**SPBC16E9.09c, Uncharacterized membrane protein C16E9.09c in Schizosaccharomyces pombe**

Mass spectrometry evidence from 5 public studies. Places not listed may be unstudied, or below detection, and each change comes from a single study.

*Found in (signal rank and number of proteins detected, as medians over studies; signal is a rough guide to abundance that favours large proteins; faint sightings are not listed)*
cultured cells  no. 1100 of 2400 (3 studies, 890 to 1100)

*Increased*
fission yeast p41-nmt1:slp1 cells grown in EMM; thiamine (6 h, slp1 repression) vs 0 h: 1.6x (n=4)
Schizosaccharomyces pombe whole-cell lysates; phosphate-free medium for 24 h vs before starvation: 1.5x
culture medium of Schizosaccharomyces pombe cells grown in defined synthetic medium for 12 h; phosphate starvation for 12 h vs phosphate-replete medium: 3.2x (n=3)